Title: 15-deoxy-PGD2

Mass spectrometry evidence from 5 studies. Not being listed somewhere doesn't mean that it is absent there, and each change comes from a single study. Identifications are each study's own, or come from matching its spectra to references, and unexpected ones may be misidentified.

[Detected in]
- blood serum (Mus musculus)  3 studies
- liver (Homo sapiens)  1 study
- RAW264.7 cells (Mus musculus)  1 study

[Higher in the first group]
- mouse RAW 264.7 macrophage cells; Kdo2-Lipid A (8 h) vs untreated: 50× (n=3)
- mouse RAW 264.7 macrophage cells; Kdo2-Lipid A (12 h) vs untreated: 73× (n=3)
- mouse RAW 264.7 macrophage cells; Kdo2-Lipid A (24 h) vs untreated: 100× (n=3)
- mouse RAW 264.7 macrophage cells; Kdo2-Lipid A vs no Kdo2-Lipid A (24 h), both with compactin: 140× (n=3)